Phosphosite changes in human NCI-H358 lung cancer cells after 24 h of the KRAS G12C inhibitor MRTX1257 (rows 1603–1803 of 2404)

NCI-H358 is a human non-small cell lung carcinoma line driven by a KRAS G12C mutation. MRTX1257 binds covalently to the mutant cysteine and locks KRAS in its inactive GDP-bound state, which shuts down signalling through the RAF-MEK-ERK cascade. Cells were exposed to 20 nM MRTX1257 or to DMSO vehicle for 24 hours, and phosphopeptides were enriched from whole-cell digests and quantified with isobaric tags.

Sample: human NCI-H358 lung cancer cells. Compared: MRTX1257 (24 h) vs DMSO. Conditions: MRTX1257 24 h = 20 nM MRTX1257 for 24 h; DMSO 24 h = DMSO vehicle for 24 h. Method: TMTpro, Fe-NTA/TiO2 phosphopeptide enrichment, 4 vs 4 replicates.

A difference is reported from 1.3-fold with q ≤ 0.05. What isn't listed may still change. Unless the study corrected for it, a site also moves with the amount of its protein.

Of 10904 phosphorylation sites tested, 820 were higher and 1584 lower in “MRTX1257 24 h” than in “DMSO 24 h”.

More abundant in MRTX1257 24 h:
Gene	Residue	Accession	Name	Factor	Replicates agreeing	q
CDK13	T1246	Q14004	Cyclin-dependent kinase 13	1.3-fold	4/4	0.008
RBL2	S1112	Q08999	Retinoblastoma-like protein 2	1.3-fold	4/4	0.009
ZNF516	S16	Q92618	Zinc finger protein 516	1.3-fold	4/4	0.03
TATDN2	S454	Q93075	3'-5' RNA nuclease TATDN2	1.3-fold	4/4	0.02
LMO7	S1423	Q8WWI1	LIM domain only protein 7	1.3-fold	4/4	0.02
SRRM2	S377	Q9UQ35	Serine/arginine repetitive matrix protein 2	1.3-fold	4/4	0.04
MAP4	T521	P27816	Microtubule-associated protein 4	1.3-fold	4/4	0.003
KDM6A	S769	O15550	Lysine-specific demethylase 6A	1.3-fold	4/4	0.01
RASAL2	S841	Q9UJF2	Ras GTPase-activating protein nGAP	1.3-fold	4/4	0.01
EPS8L1	S545	Q8TE68	Epidermal growth factor receptor kinase substrate 8-like protein 1	1.3-fold	4/4	0.02
HMOX1	S229	P09601	Heme oxygenase 1	1.3-fold	4/4	0.007
CTTNBP2NL	S568	Q9P2B4	CTTNBP2 N-terminal-like protein	1.3-fold	4/4	0.01
PLEKHA7	S363	Q6IQ23	Pleckstrin homology domain-containing family A member 7	1.3-fold	4/4	0.04
EP400	S1732	Q96L91	E1A-binding protein p400	1.3-fold	4/4	0.009
SMARCA4	S613	P51532	SWI/SNF-related matrix-associated actin-dependent regulator of chromatin subfamily A member 4	1.3-fold	4/4	0.02
HDGF	T200	P51858	Hepatoma-derived growth factor	1.3-fold	4/4	0.05
KAT6B	S1303	Q8WYB5	Histone acetyltransferase KAT6B	1.3-fold	4/4	0.01
GDAP1	S11	Q8TB36	Ganglioside-induced differentiation-associated protein 1	1.3-fold	4/4	0.01
HUWE1	S1907	Q7Z6Z7	E3 ubiquitin-protein ligase HUWE1	1.3-fold	4/4	0.006

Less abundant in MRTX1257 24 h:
Symbol	Site	Protein id	Protein name	Factor	Replicates agreeing	q
RSL1D1	T465	O76021	Ribosomal L1 domain-containing protein 1	1.6-fold	4/4	0.02
ARHGEF35	S450	A5YM69	Rho guanine nucleotide exchange factor 35	1.6-fold	4/4	0.003
MCM4	S26	P33991	DNA replication licensing factor MCM4	1.6-fold	4/4	0.002
NUMA1	T2000	Q14980	Nuclear mitotic apparatus protein 1	1.6-fold	4/4	0.0003
PIMREG	S16	Q9BSJ6	Protein PIMREG	1.6-fold	4/4	0.005
TIAM1	S1466	Q13009	Rho guanine nucleotide exchange factor TIAM1	1.6-fold	4/4	0.006
MIS18BP1	T653	Q6P0N0	Mis18-binding protein 1	1.6-fold	4/4	0.01
TNKS1BP1	S435	Q9C0C2	182 kDa tankyrase-1-binding protein	1.6-fold	4/4	0.003
SPEN	S1918	Q96T58	Msx2-interacting protein	1.6-fold	4/4	0.003
NOPCHAP1	S178	Q8N5I9	NOP protein chaperone 1	1.6-fold	4/4	0.006
TACC3	S71	Q9Y6A5	Transforming acidic coiled-coil-containing protein 3	1.6-fold	4/4	0.006
CHAF1A	S203	Q13111	Chromatin assembly factor 1 subunit A	1.6-fold	4/4	0.007
C2orf49	S193	Q9BVC5	Ashwin	1.6-fold	4/4	0.005
STMN1	S25	P16949	Stathmin	1.6-fold	4/4	0.01
CDC42EP1	S192	Q00587	Cdc42 effector protein 1	1.6-fold	4/4	0.01
CDK16	S153	Q00536	Cyclin-dependent kinase 16	1.6-fold	4/4	0.01
AKAP1	S150	Q92667	A-kinase anchor protein 1, mitochondrial	1.6-fold	4/4	0.0004
PANK2	S189	Q9BZ23	Pantothenate kinase 2, mitochondrial	1.6-fold	4/4	0.002
ABI2	S243	Q9NYB9	Abl interactor 2	1.6-fold	4/4	0.002
SMARCC2	T322	Q8TAQ2	SWI/SNF complex subunit SMARCC2	1.6-fold	4/4	0.0008
C9orf40	S69	Q8IXQ3	Uncharacterized protein C9orf40	1.6-fold	4/4	0.0004
EGFR	T693	P00533	Epidermal growth factor receptor	1.6-fold	4/4	0.001
PRRC2A	S1219	P48634	Protein PRRC2A	1.6-fold	4/4	0.003
ARK2N	S145	Q96B23	Protein ARK2N	1.6-fold	4/4	0.003
BCLAF1	T840	Q9NYF8	Bcl-2-associated transcription factor 1	1.6-fold	4/4	0.004
AKAP1	S444	Q92667	A-kinase anchor protein 1, mitochondrial	1.6-fold	4/4	0.002
MCM4	S120	P33991	DNA replication licensing factor MCM4	1.6-fold	4/4	0.02
ASPH	S29	Q12797	Aspartyl/asparaginyl beta-hydroxylase	1.6-fold	4/4	0.004
CHD9	T2113	Q3L8U1	Chromodomain-helicase-DNA-binding protein 9	1.6-fold	4/4	0.002
VRK3	S136	Q8IV63	Serine/threonine-protein kinase VRK3	1.6-fold	4/4	0.001
LMNB2	S37	Q03252	Lamin-B2	1.6-fold	4/4	0.002
BBX	S183	Q8WY36	HMG box transcription factor BBX	1.6-fold	4/4	0.007
DLGAP4	T714	Q9Y2H0	Disks large-associated protein 4	1.6-fold	4/4	0.004
ELL2	S316	O00472	RNA polymerase II elongation factor ELL2	1.6-fold	4/4	0.006
KNSTRN	S171	Q9Y448	Small kinetochore-associated protein	1.6-fold	4/4	0.003
RBBP6	T1087	Q7Z6E9	E3 ubiquitin-protein ligase RBBP6	1.6-fold	4/4	0.01
TEX2	S266	Q8IWB9	Testis-expressed protein 2	1.6-fold	4/4	0.02
MAPK1	Y187	P28482	Mitogen-activated protein kinase 1	1.6-fold	4/4	0.004
USP24	S1301	Q9UPU5	Ubiquitin carboxyl-terminal hydrolase 24	1.6-fold	4/4	0.01
LARP4	S583	Q71RC2	La-related protein 4	1.6-fold	4/4	0.004
VIM	S10	P08670	Vimentin	1.6-fold	4/4	0.03
NCL	T106	P19338	Nucleolin	1.6-fold	4/4	0.04
MAGED2	S247	Q9UNF1	Melanoma-associated antigen D2	1.6-fold	4/4	0.01
NHSL1	S470	Q5SYE7	NHS-like protein 1	1.6-fold	4/4	0.009
AHNAK2	S593	Q8IVF2	Protein AHNAK2	1.6-fold	4/4	0.004
CDCA2	S470	Q69YH5	Cell division cycle-associated protein 2	1.6-fold	4/4	0.03
NES	T338	P48681	Nestin	1.6-fold	4/4	0.004
YRDC	S37	Q86U90	Threonylcarbamoyl-AMP synthase	1.6-fold	4/4	0.004
PPP1R13B	S681	Q96KQ4	Apoptosis-stimulating of p53 protein 1	1.6-fold	4/4	0.008
FANCM	S34	Q8IYD8	Fanconi anemia group M protein	1.6-fold	4/4	0.003
MGA	S1208	Q8IWI9	MAX gene-associated protein	1.6-fold	4/4	0.01
UBE2O	T838	Q9C0C9	(E3-independent) E2 ubiquitin-conjugating enzyme	1.6-fold	4/4	0.004
MAP7D1	T585	Q3KQU3	MAP7 domain-containing protein 1	1.6-fold	4/4	0.02
WDHD1	S958	O75717	WD repeat and HMG-box DNA-binding protein 1	1.6-fold	4/4	0.01
KLC1	S524	Q07866	Kinesin light chain 1	1.6-fold	4/4	0.0007
MAP7D2	S315	Q96T17	MAP7 domain-containing protein 2	1.6-fold	4/4	0.02
ZFP36L1	S54	Q07352	mRNA decay activator protein ZFP36L1	1.6-fold	4/4	0.01
FIP1L1	S259	Q6UN15	Pre-mRNA 3'-end-processing factor FIP1	1.6-fold	4/4	0.005
MPHOSPH6	T147	Q99547	M-phase phosphoprotein 6	1.6-fold	4/4	0.002
INCENP	S312	Q9NQS7	Inner centromere protein	1.6-fold	4/4	0.001
RESF1	T1240	Q9HCM1	Retroelement silencing factor 1	1.6-fold	4/4	0.001
ARAF	S186	P10398	Serine/threonine-protein kinase A-Raf	1.6-fold	4/4	0.002
BCLAF1	S183	Q9NYF8	Bcl-2-associated transcription factor 1	1.6-fold	4/4	0.03
SHCBP1	S44	Q8NEM2	SHC SH2 domain-binding protein 1	1.6-fold	4/4	0.001
SHCBP1	S42	Q8NEM2	SHC SH2 domain-binding protein 1	1.6-fold	4/4	0.001
ZNF638	S1401	Q14966	Zinc finger protein 638	1.6-fold	4/4	0.001
SYCE1	S340	Q8N0S2	Synaptonemal complex central element protein 1	1.6-fold	4/4	0.008
ATP7A	S270	Q04656	Copper-transporting ATPase 1	1.6-fold	4/4	0.006
LMNA	S404	P02545	Prelamin-A/C	1.6-fold	4/4	0.04
FOXO3	S253	O43524	Forkhead box protein O3	1.6-fold	4/4	0.001
LAD1	S355	O00515	Ladinin-1	1.6-fold	4/4	0.04
CBX4	S291	O00257	E3 SUMO-protein ligase CBX4	1.6-fold	4/4	0.002
LENG8	S351	Q96PV6	Leukocyte receptor cluster member 8	1.6-fold	4/4	0.0005
ISCA2	S42	Q86U28	Iron-sulfur cluster assembly 2 homolog, mitochondrial	1.6-fold	4/4	0.003
MAP3K4	S431	Q9Y6R4	Mitogen-activated protein kinase kinase kinase 4	1.6-fold	4/4	0.0005
HELZ2	S585	Q9BYK8	3'-5' exoribonuclease HELZ2	1.6-fold	4/4	0.01
CDCA3	S29	Q99618	Cell division cycle-associated protein 3	1.6-fold	4/4	0.009
RREB1	S1167	Q92766	Ras-responsive element-binding protein 1	1.6-fold	4/4	0.004
ZNF367	S310	Q7RTV3	Zinc finger protein 367	1.6-fold	4/4	0.003
CAMSAP1	S1080	Q5T5Y3	Calmodulin-regulated spectrin-associated protein 1	1.6-fold	4/4	0.0005
CHAMP1	S376	Q96JM3	Chromosome alignment-maintaining phosphoprotein 1	1.6-fold	4/4	0.002
TASOR2	S1541	Q5VWN6	Protein TASOR 2	1.6-fold	4/4	0.005
BUB1B	S670	O60566	Mitotic checkpoint serine/threonine-protein kinase BUB1 beta	1.6-fold	4/4	0.0009
PHF8	T886	Q9UPP1	Histone lysine demethylase PHF8	1.6-fold	4/4	0.02
AKAP11	S433	Q9UKA4	A-kinase anchor protein 11	1.6-fold	4/4	0.007
HJURP	S448	Q8NCD3	Holliday junction recognition protein	1.6-fold	4/4	0.0006
HUWE1	S3662	Q7Z6Z7	E3 ubiquitin-protein ligase HUWE1	1.6-fold	4/4	0.002
TLN1	S423	Q9Y490	Talin-1	1.6-fold	4/4	0.03
CLCC1	S532	Q96S66	Chloride channel CLIC-like protein 1	1.6-fold	4/4	0.003
SHROOM3	S816	Q8TF72	Protein Shroom3	1.6-fold	4/4	0.02
PDS5B	S1369	Q9NTI5	Sister chromatid cohesion protein PDS5 homolog B	1.6-fold	4/4	0.003
MYBBP1A	S1241	Q9BQG0	Myb-binding protein 1A	1.6-fold	4/4	0.003
MGA	S924	Q8IWI9	MAX gene-associated protein	1.6-fold	4/4	0.002
EPN1	S435	Q9Y6I3	Epsin-1	1.6-fold	4/4	0.002
MAP7D1	T813	Q3KQU3	MAP7 domain-containing protein 1	1.6-fold	4/4	0.009
URI1	S372	O94763	Unconventional prefoldin RPB5 interactor 1	1.6-fold	4/4	0.003
HBS1L	S67	Q9Y450	HBS1-like protein	1.6-fold	4/4	0.03
FTSJ3	T573	Q8IY81	pre-rRNA 2'-O-ribose RNA methyltransferase FTSJ3	1.6-fold	4/4	0.004
WASF2	S284	Q9Y6W5	Actin-binding protein WASF2	1.6-fold	4/4	0.001
JMJD1C	S317	Q15652	Probable JmjC domain-containing histone demethylation protein 2C	1.6-fold	4/4	0.009
CAMSAP3	S334	Q9P1Y5	Calmodulin-regulated spectrin-associated protein 3	1.6-fold	4/4	0.003
RELB	S573	Q01201	Transcription factor RelB	1.6-fold	4/4	0.001
ASPM	S425	Q8IZT6	Abnormal spindle-like microcephaly-associated protein	1.6-fold	4/4	0.03
SORBS1	S89	Q9BX66	Sorbin and SH3 domain-containing protein 1	1.6-fold	4/4	0.003
KMT2B	T278	Q9UMN6	Histone-lysine N-methyltransferase 2B	1.6-fold	4/4	0.004
ORC1	T375	Q13415	Origin recognition complex subunit 1	1.6-fold	4/4	0.003
FAM83D	S462	Q9H4H8	Protein FAM83D	1.6-fold	4/4	0.001
RGL2	S13	O15211	Ral guanine nucleotide dissociation stimulator-like 2	1.6-fold	4/4	0.02
NIPBL	S349	Q6KC79	Nipped-B-like protein	1.6-fold	4/4	0.002
ACLY	S455	P53396	ATP-citrate synthase	1.6-fold	4/4	0.001
SZT2	S1642	Q5T011	KICSTOR complex protein SZT2	1.6-fold	4/4	0.007
EDC3	S161	Q96F86	Enhancer of mRNA-decapping protein 3	1.6-fold	4/4	0.003
TGFB1I1	T33	O43294	Transforming growth factor beta-1-induced transcript 1 protein	1.6-fold	4/4	0.03
MPLKIP	S66	Q8TAP9	M-phase-specific PLK1-interacting protein	1.6-fold	4/4	0.009
SUGT1	T265	Q9Y2Z0	Protein SGT1 homolog	1.6-fold	4/4	0.01
NCOR2	S2393	Q9Y618	Nuclear receptor corepressor 2	1.6-fold	4/4	0.009
CCDC137	S19	Q6PK04	Coiled-coil domain-containing protein 137	1.6-fold	4/4	0.01
MFF	T138	Q9GZY8	Mitochondrial fission factor	1.6-fold	4/4	0.0008
UIMC1	S140	Q96RL1	BRCA1-A complex subunit RAP80	1.6-fold	4/4	0.002
GTF3C2	S220	Q8WUA4	General transcription factor 3C polypeptide 2	1.6-fold	4/4	0.01
OBI1	S719	Q5W0B1	ORC ubiquitin ligase 1	1.6-fold	4/4	0.004
UBE2O	S839	Q9C0C9	(E3-independent) E2 ubiquitin-conjugating enzyme	1.6-fold	4/4	0.002
PQBP1	S106	O60828	Polyglutamine-binding protein 1	1.6-fold	4/4	0.02
CEP76	S83	Q8TAP6	Centrosomal protein of 76 kDa	1.6-fold	4/4	0.006
SYAP1	S269	Q96A49	Synapse-associated protein 1	1.6-fold	4/4	0.006
CDC20	S41	Q12834	Cell division cycle protein 20 homolog	1.6-fold	4/4	0.0005
CTNNAL1	S538	Q9UBT7	Alpha-catulin	1.6-fold	4/4	0.001
AHNAK	T5794	Q09666	Neuroblast differentiation-associated protein AHNAK	1.6-fold	4/4	0.04
DTNA	S662	Q9Y4J8	Dystrobrevin alpha	1.6-fold	4/4	0.004
SIPA1	S839	Q96FS4	Signal-induced proliferation-associated protein 1	1.6-fold	4/4	0.002
RGL2	S409	O15211	Ral guanine nucleotide dissociation stimulator-like 2	1.6-fold	4/4	0.01
NET1	S131	Q7Z628	Neuroepithelial cell-transforming gene 1 protein	1.6-fold	4/4	0.01
PLEC	S1435	Q15149	Plectin	1.6-fold	4/4	0.0007
TPX2	S738	Q9ULW0	Targeting protein for Xklp2	1.6-fold	4/4	0.007
WEE1	S139	P30291	Wee1-like protein kinase	1.6-fold	4/4	0.003
RIF1	S2393	Q5UIP0	Telomere-associated protein RIF1	1.6-fold	4/4	0.03
LPIN1	S162	Q14693	Phosphatidate phosphatase LPIN1	1.6-fold	4/4	0.02
INPP5F	S940	Q9Y2H2	Phosphatidylinositide phosphatase SAC2	1.6-fold	4/4	0.005
ELL2	S315	O00472	RNA polymerase II elongation factor ELL2	1.6-fold	4/4	0.02
MPZL1	S210	O95297	Myelin protein zero-like protein 1	1.6-fold	4/4	0.0009
FBL	S126	P22087	rRNA 2'-O-methyltransferase fibrillarin	1.6-fold	4/4	0.006
ZNF106	S761	Q9H2Y7	Zinc finger protein 106	1.6-fold	4/4	0.003
INCENP	S481	Q9NQS7	Inner centromere protein	1.6-fold	4/4	0.001
NCOR1	S917	O75376	Nuclear receptor corepressor 1	1.6-fold	4/4	0.004
BACC1	S96	Q8IXM2	BPTF-associated chromatin complex component 1	1.6-fold	4/4	0.002
PHF8	S880	Q9UPP1	Histone lysine demethylase PHF8	1.6-fold	4/4	0.005
TK1	S13	P04183	Thymidine kinase, cytosolic	1.6-fold	4/4	0.004
EZH2	T367	Q15910	Histone-lysine N-methyltransferase EZH2	1.6-fold	4/4	0.004
PRPF3	S133	O43395	U4/U6 small nuclear ribonucleoprotein Prp3	1.6-fold	4/4	0.006
SRFBP1	T199	Q8NEF9	Serum response factor-binding protein 1	1.6-fold	4/4	0.02
MAP2	S886	P11137	Microtubule-associated protein 2	1.6-fold	4/4	0.004
EIF4EBP1	S65	Q13541	Eukaryotic translation initiation factor 4E-binding protein 1	1.6-fold	4/4	0.03
CENPC	S277	Q03188	Centromere protein C	1.6-fold	4/4	0.008
TLN1	S425	Q9Y490	Talin-1	1.6-fold	4/4	0.01
SLMAP	S452	Q14BN4	Sarcolemmal membrane-associated protein	1.6-fold	4/4	0.0007
CSPP1	S966	Q1MSJ5	Centrosome and spindle pole-associated protein 1	1.6-fold	4/4	0.009
BRME1	S77	Q0VDD7	Break repair meiotic recombinase recruitment factor 1	1.6-fold	4/4	0.004
RHBDF1	S390	Q96CC6	Inactive rhomboid protein 1	1.6-fold	4/4	0.006
TICRR	S1026	Q7Z2Z1	Treslin	1.6-fold	4/4	0.001
EHBP1	S710	Q8NDI1	EH domain-binding protein 1	1.6-fold	4/4	0.003
SART1	S448	O43290	U4/U6.U5 tri-snRNP-associated protein 1	1.6-fold	4/4	0.002
MTA1	T564	Q13330	Metastasis-associated protein MTA1	1.6-fold	4/4	0.003
AHNAK	S1068	Q09666	Neuroblast differentiation-associated protein AHNAK	1.6-fold	4/4	0.03
BOD1L1	Y871	Q8NFC6	Biorientation of chromosomes in cell division protein 1-like 1	1.6-fold	4/4	0.009
TRIP12	S1036	Q14669	E3 ubiquitin-protein ligase TRIP12	1.5-fold	4/4	0.001
TNS4	S197	Q8IZW8	Tensin-4	1.5-fold	4/4	0.03
NUP42	S106	O15504	Nucleoporin NUP42	1.5-fold	4/4	0.009
CHMP7	S417	Q8WUX9	Charged multivesicular body protein 7	1.5-fold	4/4	0.0005
JADE1	S603	Q6IE81	Protein Jade-1	1.5-fold	4/4	0.003
POLA1	T219	P09884	DNA polymerase alpha catalytic subunit	1.5-fold	4/4	0.007
WDTC1	S511	Q8N5D0	WD and tetratricopeptide repeats protein 1	1.5-fold	4/4	0.002
SPAG1	S418	Q07617	Sperm-associated antigen 1	1.5-fold	4/4	0.001
ULK1	S623	O75385	Serine/threonine-protein kinase ULK1	1.5-fold	4/4	0.01
PCNT	S2177	O95613	Pericentrin	1.5-fold	4/4	0.002
FKBP15	S346	Q5T1M5	FK506-binding protein 15	1.5-fold	4/4	0.002
MAPK1IP1L	S15	Q8NDC0	MAPK-interacting and spindle-stabilizing protein-like	1.5-fold	4/4	0.02
FOXM1	S481	Q08050	Forkhead box protein M1	1.5-fold	4/4	0.02
MLF2	S216	Q15773	Myeloid leukemia factor 2	1.5-fold	4/4	0.02
FAM53C	S162	Q9NYF3	Protein FAM53C	1.5-fold	4/4	0.005
TNFAIP3	S575	P21580	Tumor necrosis factor alpha-induced protein 3	1.5-fold	4/4	0.02
RSF1	S778	Q96T23	Remodeling and spacing factor 1	1.5-fold	4/4	0.001
TNIK	S541	Q9UKE5	TRAF2 and NCK-interacting protein kinase	1.5-fold	4/4	0.003